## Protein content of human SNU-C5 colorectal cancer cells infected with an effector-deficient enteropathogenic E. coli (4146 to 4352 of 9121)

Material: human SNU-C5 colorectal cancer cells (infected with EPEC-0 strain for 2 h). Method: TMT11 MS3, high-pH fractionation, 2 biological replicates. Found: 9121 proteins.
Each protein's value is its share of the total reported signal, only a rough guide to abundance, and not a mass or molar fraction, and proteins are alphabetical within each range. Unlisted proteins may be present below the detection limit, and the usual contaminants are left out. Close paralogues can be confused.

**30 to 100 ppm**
Gene,Accession,Name,Matched species
ABHD12,Q8N2K0,Lysophosphatidylserine lipase ABHD12,Homo sapiens
ACSF3,Q4G176,"Malonate--CoA ligase ACSF3, mitochondrial",Homo sapiens
AGO1,Q9UL18,Protein argonaute-1,Homo sapiens
AIRIM,Q9NX04,AFG2-interacting ribosome maturation factor,Homo sapiens
ANGEL2,Q5VTE6,Protein angel homolog 2,Homo sapiens
APOBEC3G,Q9HC16,DNA dC->dU-editing enzyme APOBEC-3G,Homo sapiens
ARID4B,Q4LE39,AT-rich interactive domain-containing protein 4B,Homo sapiens
ARMC1,Q9NVT9,Armadillo repeat-containing protein 1,Homo sapiens
asnB,P22106,Asparagine synthetase B [glutamine-hydrolyzing],Escherichia coli
ATG4B,Q9Y4P1,Cysteine protease ATG4B,Homo sapiens
ATP11B,Q9Y2G3,Phospholipid-transporting ATPase IF,Homo sapiens
ATP2C1,P98194,Calcium-transporting ATPase type 2C member 1,Homo sapiens
ATP6V1D,Q9Y5K8,V-type proton ATPase subunit D,Homo sapiens
BCS1L,Q9Y276,Mitochondrial chaperone BCS1,Homo sapiens
bfpB,Q47068,Outer membrane lipoprotein BfpB,Escherichia coli
bipA,P0A3B3,Large ribosomal subunit assembly factor BipA,Escherichia coli
BOD1,Q96IK1,Biorientation of chromosomes in cell division protein 1,Homo sapiens
BRCC3,P46736,Lys-63-specific deubiquitinase BRCC36,Homo sapiens
BRD1,O95696,Bromodomain-containing protein 1,Homo sapiens
C1orf198,Q9H425,Uncharacterized protein C1orf198,Homo sapiens
C7orf25,Q9BPX7,UPF0415 protein C7orf25,Homo sapiens
carA,P0A6F1,Carbamoyl phosphate synthase small chain,Escherichia coli
CARNMT1,Q8N4J0,Carnosine N-methyltransferase,Homo sapiens
CASP2,P42575,Caspase-2,Homo sapiens
CCDC85C,A6NKD9,Coiled-coil domain-containing protein 85C,Homo sapiens
CCS,O14618,Copper chaperone for superoxide dismutase,Homo sapiens
CD47,Q08722,Leukocyte surface antigen CD47,Homo sapiens
CDK2,P24941,Cyclin-dependent kinase 2,Homo sapiens
CEP55,Q53EZ4,Centrosomal protein of 55 kDa,Homo sapiens
CHCHD4,Q8N4Q1,Mitochondrial intermembrane space import and assembly protein 40,Homo sapiens
CHD3,Q12873,Chromodomain-helicase-DNA-binding protein 3,Homo sapiens
CHDH,Q8NE62,"Choline dehydrogenase, mitochondrial",Homo sapiens
CLK1,P49759,Dual specificity protein kinase CLK1,Homo sapiens
CMTM6,Q9NX76,CKLF-like MARVEL transmembrane domain-containing protein 6,Homo sapiens
COQ9,O75208,"Ubiquinone biosynthesis protein COQ9, mitochondrial",Homo sapiens
COX15,Q7KZN9,Heme A synthase COX15,Homo sapiens
CXADR,P78310,Coxsackievirus and adenovirus receptor,Homo sapiens
CXorf38,Q8TB03,Uncharacterized protein CXorf38,Homo sapiens
DAP,P51397,Death-associated protein 1,Homo sapiens
DCAF16,Q9NXF7,DDB1- and CUL4-associated factor 16,Homo sapiens
DDX28,Q9NUL7,Probable ATP-dependent RNA helicase DDX28,Homo sapiens
DHX32,Q7L7V1,Putative pre-mRNA-splicing factor ATP-dependent RNA helicase DHX32,Homo sapiens
DNA2,P51530,DNA replication ATP-dependent helicase/nuclease DNA2,Homo sapiens
DNAJB14,Q8TBM8,DnaJ homolog subfamily B member 14,Homo sapiens
DSN1,Q9H410,Kinetochore-associated protein DSN1 homolog,Homo sapiens
EHMT2,Q96KQ7,Histone-lysine N-methyltransferase EHMT2,Homo sapiens
EIF4EBP1,Q13541,Eukaryotic translation initiation factor 4E-binding protein 1,Homo sapiens
ELP4,Q96EB1,Elongator complex protein 4,Homo sapiens
entF,P11454,Enterobactin synthase component F,Escherichia coli
ERGIC1,Q969X5,Endoplasmic reticulum-Golgi intermediate compartment protein 1,Homo sapiens
ESCO2,Q56NI9,N-acetyltransferase ESCO2,Homo sapiens
ETNK1,Q9HBU6,Ethanolamine kinase 1,Homo sapiens
EXOC6B,Q9Y2D4,Exocyst complex component 6B,Homo sapiens
EXPH5,Q8NEV8,Exophilin-5,Homo sapiens
fabI,P0AEK4,Enoyl-[acyl-carrier-protein] reductase [NADH] FabI,Escherichia coli
FAM98C,Q17RN3,Protein FAM98C,Homo sapiens
FASTKD1,Q53R41,"FAST kinase domain-containing protein 1, mitochondrial",Homo sapiens
FN3KRP,Q9HA64,Ketosamine-3-kinase,Homo sapiens
ftsH,P0AAI3,ATP-dependent zinc metalloprotease FtsH,Escherichia coli
FTSJ1,Q9UET6,tRNA (cytidine(32)/guanosine(34)-2'-O)-methyltransferase,Homo sapiens
GALNT1,Q10472,Polypeptide N-acetylgalactosaminyltransferase 1,Homo sapiens
GALNT12,Q8IXK2,Polypeptide N-acetylgalactosaminyltransferase 12,Homo sapiens
GCA,P28676,Grancalcin,Homo sapiens
gcvP,P33195,Glycine dehydrogenase (decarboxylating),Escherichia coli
GDF15,Q99988,Growth/differentiation factor 15,Homo sapiens
glmS,P17169,Glutamine--fructose-6-phosphate aminotransferase [isomerizing],Escherichia coli
GPAA1,O43292,GPI-anchor transamidase component GPAA1,Homo sapiens
GSKIP,Q9P0R6,GSK3B-interacting protein,Homo sapiens
GSTCD,Q8NEC7,Glutathione S-transferase C-terminal domain-containing protein,Homo sapiens
GXYLT1,Q4G148,Glucoside xylosyltransferase 1,Homo sapiens
HAUS3,Q68CZ6,HAUS augmin-like complex subunit 3,Homo sapiens
HAUS7,Q99871,HAUS augmin-like complex subunit 7,Homo sapiens
hupB,P0ACF4,DNA-binding protein HU-beta,Escherichia coli
HUS1,O60921,Checkpoint protein HUS1,Homo sapiens
IFT74,Q96LB3,Intraflagellar transport protein 74 homolog,Homo sapiens
IMP3,Q9NV31,U3 small nucleolar ribonucleoprotein protein IMP3,Homo sapiens
INTS12,Q96CB8,Integrator complex subunit 12,Homo sapiens
ISG15,P05161,Ubiquitin-like protein ISG15,Homo sapiens
KIF18A,Q8NI77,Kinesin-like protein KIF18A,Homo sapiens
KNL1,Q8NG31,Outer kinetochore KNL1 complex subunit KNL1,Homo sapiens
KNSTRN,Q9Y448,Small kinetochore-associated protein,Homo sapiens
L3MBTL2,Q969R5,Lethal(3)malignant brain tumor-like protein 2,Homo sapiens
LAMC1,P11047,Laminin subunit gamma-1,Homo sapiens
LRRC8A,Q8IWT6,Volume-regulated anion channel subunit LRRC8A,Homo sapiens
LYRM7,Q5U5X0,Complex III assembly factor LYRM7,Homo sapiens
LZTR1,Q8N653,Leucine-zipper-like transcriptional regulator 1,Homo sapiens
MACC1,Q6ZN28,Metastasis-associated in colon cancer protein 1,Homo sapiens
MAEA,Q7L5Y9,E3 ubiquitin-protein transferase MAEA,Homo sapiens
MAN1B1,Q9UKM7,"Endoplasmic reticulum mannosyl-oligosaccharide 1,2-alpha-mannosidase",Homo sapiens
MEMO1,Q9Y316,Protein MEMO1,Homo sapiens
METTL14,Q9HCE5,N(6)-adenosine-methyltransferase non-catalytic subunit METTL14,Homo sapiens
MFF,Q9GZY8,Mitochondrial fission factor,Homo sapiens
MIDEAS,Q6PJG2,Mitotic deacetylase-associated SANT domain protein,Homo sapiens
MMAB,Q96EY8,Corrinoid adenosyltransferase MMAB,Homo sapiens
MON2,Q7Z3U7,Protein MON2 homolog,Homo sapiens
mreB,P0A9X4,Cell shape-determining protein MreB,Escherichia coli
MRI1,Q9BV20,Methylthioribose-1-phosphate isomerase,Homo sapiens
MRPL10,Q7Z7H8,Large ribosomal subunit protein uL10m,Homo sapiens
MRPL28,Q13084,Large ribosomal subunit protein bL28m,Homo sapiens
MRPS24,Q96EL2,Small ribosomal subunit protein uS3m,Homo sapiens
MSRA,Q9UJ68,Mitochondrial peptide methionine sulfoxide reductase,Homo sapiens
MT-ATP6,P00846,ATP synthase F(0) complex subunit a,Homo sapiens
MT-ATP8,P03928,ATP synthase F(0) complex subunit 8,Homo sapiens
N4BP1,O75113,NEDD4-binding protein 1,Homo sapiens
NAA30,Q147X3,N-alpha-acetyltransferase 30,Homo sapiens
NAGA,P17050,Alpha-N-acetylgalactosaminidase,Homo sapiens
NBAS,A2RRP1,NBAS subunit of NRZ tethering complex,Homo sapiens
NCBP2,P52298,Nuclear cap-binding protein subunit 2,Homo sapiens
NCS1,P62166,Neuronal calcium sensor 1,Homo sapiens
NDUFA8,P51970,NADH dehydrogenase [ubiquinone] 1 alpha subcomplex subunit 8,Homo sapiens
NDUFB1,O75438,NADH dehydrogenase [ubiquinone] 1 beta subcomplex subunit 1,Homo sapiens
NDUFB4,O95168,NADH dehydrogenase [ubiquinone] 1 beta subcomplex subunit 4,Homo sapiens
NDUFB8,O95169,"NADH dehydrogenase [ubiquinone] 1 beta subcomplex subunit 8, mitochondrial",Homo sapiens
NDUFB9,Q9Y6M9,NADH dehydrogenase [ubiquinone] 1 beta subcomplex subunit 9,Homo sapiens
NEPRO,Q6NW34,Nucleolus and neural progenitor protein,Homo sapiens
NFYC,Q13952,Nuclear transcription factor Y subunit gamma,Homo sapiens
nirB,P08201,Nitrite reductase (NADH) large subunit,Escherichia coli
NME7,Q9Y5B8,Nucleoside diphosphate kinase homolog 7,Homo sapiens
NRDE2,Q9H7Z3,Nuclear exosome regulator NRDE2,Homo sapiens
NSL1,Q96IY1,Kinetochore-associated protein NSL1 homolog,Homo sapiens
NTSR1,P30989,Neurotensin receptor type 1,Homo sapiens
NXT1,Q9UKK6,NTF2-related export protein 1,Homo sapiens
pal,P0A912,Peptidoglycan-associated lipoprotein,Escherichia coli
PAPOLG,Q9BWT3,Poly(A) polymerase gamma,Homo sapiens
PDCD2,Q16342,Programmed cell death protein 2,Homo sapiens
PDZD8,Q8NEN9,PDZ domain-containing protein 8,Homo sapiens
pfkA,P0A796,ATP-dependent 6-phosphofructokinase isozyme 1,Escherichia coli
PIK3R1,P27986,Phosphatidylinositol 3-kinase regulatory subunit alpha,Homo sapiens
PIP4K2A,P48426,Phosphatidylinositol 5-phosphate 4-kinase type-2 alpha,Homo sapiens
PISD,Q9UG56,"Phosphatidylserine decarboxylase proenzyme, mitochondrial",Homo sapiens
PNPO,Q9NVS9,Pyridoxine-5'-phosphate oxidase,Homo sapiens
PPP2R5C,Q13362,Serine/threonine-protein phosphatase 2A 56 kDa regulatory subunit gamma isoform,Homo sapiens
PRCC,Q92733,Proline-rich protein PRCC,Homo sapiens
PRCP,P42785,Lysosomal Pro-X carboxypeptidase,Homo sapiens
PRMT9,Q6P2P2,Protein arginine N-methyltransferase 9,Homo sapiens
prs,P0A717,Ribose-phosphate pyrophosphokinase,Escherichia coli
PRSS3P2,Q8NHM4,Putative trypsin-6,Homo sapiens
PRXL2A,Q9BRX8,Peroxiredoxin-like 2A,Homo sapiens
PTBP3,O95758,Polypyrimidine tract-binding protein 3,Homo sapiens
PTGR2,Q8N8N7,Prostaglandin reductase 2,Homo sapiens
PTRH1,Q86Y79,Peptidyl-tRNA hydrolase,Homo sapiens
PVR,P15151,Poliovirus receptor,Homo sapiens
pykA,P21599,Pyruvate kinase II,Escherichia coli
PYROXD1,Q8WU10,Pyridine nucleotide-disulfide oxidoreductase domain-containing protein 1,Homo sapiens
RBM15B,Q8NDT2,Putative RNA-binding protein 15B,Homo sapiens
RCC1L,Q96I51,RCC1-like G exchanging factor-like protein,Homo sapiens
RECQL5,O94762,ATP-dependent DNA helicase Q5,Homo sapiens
REPIN1,Q9BWE0,DNA-binding protein REPIN1,Homo sapiens
rne,P21513,Ribonuclease E,Escherichia coli
RNF220,Q5VTB9,E3 ubiquitin-protein ligase RNF220,Homo sapiens
RPA2,P15927,Replication protein A 32 kDa subunit,Homo sapiens
rplK,P0A7J7,Large ribosomal subunit protein uL11,Escherichia coli
rplP,P0ADY7,Large ribosomal subunit protein uL16,Escherichia coli
rplV,P61175,Large ribosomal subunit protein uL22,Escherichia coli
rpsK,P0A7R9,Small ribosomal subunit protein uS11,Escherichia coli
rpsP,P0A7T3,Small ribosomal subunit protein bS16,Escherichia coli
rpsR,P0A7T7,Small ribosomal subunit protein bS18,Escherichia coli
RRAGA,Q7L523,Ras-related GTP-binding protein A,Homo sapiens
RUFY2,Q8WXA3,RUN and FYVE domain-containing protein 2,Homo sapiens
SCO1,O75880,"Protein SCO1 homolog, mitochondrial",Homo sapiens
SDCBP2,Q9H190,Syntenin-2,Homo sapiens
SELENOF,O60613,Selenoprotein F,Homo sapiens
SENP6,Q9GZR1,Sentrin-specific protease 6,Homo sapiens
SKA3,Q8IX90,Spindle and kinetochore-associated protein 3,Homo sapiens
SLC38A2,Q96QD8,Sodium-coupled neutral amino acid symporter 2,Homo sapiens
SLC39A7,Q92504,Zinc transporter SLC39A7,Homo sapiens
SLC44A1,Q8WWI5,Choline transporter-like protein 1,Homo sapiens
SLC44A2,Q8IWA5,Choline transporter-like protein 2,Homo sapiens
SMAP2,Q8WU79,Stromal membrane-associated protein 2,Homo sapiens
SMIM12,Q96EX1,Small integral membrane protein 12,Homo sapiens
SPOUT1,Q5T280,28S rRNA (uridine-N(3))-methyltransferase,Homo sapiens
STAP2,Q9UGK3,Signal-transducing adaptor protein 2,Homo sapiens
STBD1,O95210,Starch-binding domain-containing protein 1,Homo sapiens
STX3,Q13277,Syntaxin-3,Homo sapiens
STX8,Q9UNK0,Syntaxin-8,Homo sapiens
sucA,P0AFG3,2-oxoglutarate dehydrogenase E1 component,Escherichia coli
sucB,P0AFG6,Dihydrolipoyllysine-residue succinyltransferase component of 2-oxoglutarate dehydrogenase complex,Escherichia coli
surA,P0ABZ6,Chaperone SurA,Escherichia coli
TANC1,Q9C0D5,Protein TANC1,Homo sapiens
tcyJ,P0AEM9,L-cystine-binding protein TcyJ,Escherichia coli
TEFM,Q96QE5,"Transcription elongation factor, mitochondrial",Homo sapiens
TIMP2,P16035,Metalloproteinase inhibitor 2,Homo sapiens
TMEM106B,Q9NUM4,Transmembrane protein 106B,Homo sapiens
TMEM263,Q8WUH6,Transmembrane protein 263,Homo sapiens
TNIK,Q9UKE5,TRAF2 and NCK-interacting protein kinase,Homo sapiens
TOLLIP,Q9H0E2,Toll-interacting protein,Homo sapiens
TONSL,Q96HA7,Tonsoku-like protein,Homo sapiens
TP53RK,Q96S44,EKC/KEOPS complex subunit TP53RK,Homo sapiens
TRA2A,Q13595,Transformer-2 protein homolog alpha,Homo sapiens
TRIAP1,O43715,TP53-regulated inhibitor of apoptosis 1,Homo sapiens
TRMU,O75648,Mitochondrial tRNA-specific 2-thiouridylase 1,Homo sapiens
TSC2,P49815,Tuberin,Homo sapiens
UGGT2,Q9NYU1,UDP-glucose:glycoprotein glucosyltransferase 2,Homo sapiens
UIMC1,Q96RL1,BRCA1-A complex subunit RAP80,Homo sapiens
UNG,P13051,Uracil-DNA glycosylase,Homo sapiens
URI1,O94763,Unconventional prefoldin RPB5 interactor 1,Homo sapiens
VIPAS39,Q9H9C1,Spermatogenesis-defective protein 39 homolog,Homo sapiens
VPS52,Q8N1B4,Vacuolar protein sorting-associated protein 52 homolog,Homo sapiens
WDR4,P57081,tRNA (guanine-N(7)-)-methyltransferase non-catalytic subunit WDR4,Homo sapiens
WDR55,Q9H6Y2,WD repeat-containing protein 55,Homo sapiens
WDR6,Q9NNW5,tRNA (34-2'-O)-methyltransferase regulator WDR6,Homo sapiens
YES1,P07947,Tyrosine-protein kinase Yes,Homo sapiens
yggX,P0A8P3,Probable Fe(2+)-trafficking protein,Escherichia coli
YTHDC1,Q96MU7,YTH domain-containing protein 1,Homo sapiens
ZDHHC5,Q9C0B5,Palmitoyltransferase ZDHHC5,Homo sapiens
ZMYM3,Q14202,Zinc finger MYM-type protein 3,Homo sapiens
ZNF574,Q6ZN55,Zinc finger protein 574,Homo sapiens